## Eukaryotic peptide chain release factor subunit 1 (I79_009142), Cricetulus griseus

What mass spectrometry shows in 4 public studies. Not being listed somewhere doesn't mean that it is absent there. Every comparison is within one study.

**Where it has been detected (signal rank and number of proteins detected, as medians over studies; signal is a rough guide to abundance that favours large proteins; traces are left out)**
- CHO-K1 cells	rank 490 of 4400 (3 studies, 400 to 990)
- CHO-K1GS cells	rank 1100 of 4700 (1 study)

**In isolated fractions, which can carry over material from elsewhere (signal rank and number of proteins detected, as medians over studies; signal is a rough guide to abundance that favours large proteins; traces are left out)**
- CHO cells, subcellular fractions pooled	rank 1100 of 4600 (1 study)